# ECI1 (Enoyl-CoA delta isomerase 1), Felis catus

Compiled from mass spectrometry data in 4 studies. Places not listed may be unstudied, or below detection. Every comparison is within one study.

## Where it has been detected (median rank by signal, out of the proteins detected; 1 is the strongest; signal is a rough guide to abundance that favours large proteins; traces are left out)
  skeletal muscle [rank 280 of 2100 (1 study)]
  oocytes [rank 350 of 3200 (1 study)]
  connective tissue [rank 500 of 1800 (1 study)]
  renal cortex [rank 640 of 2600 (1 study)]
  renal medulla [rank 680 of 2400 (1 study)]
  brain [rank 740 of 1300 (1 study)]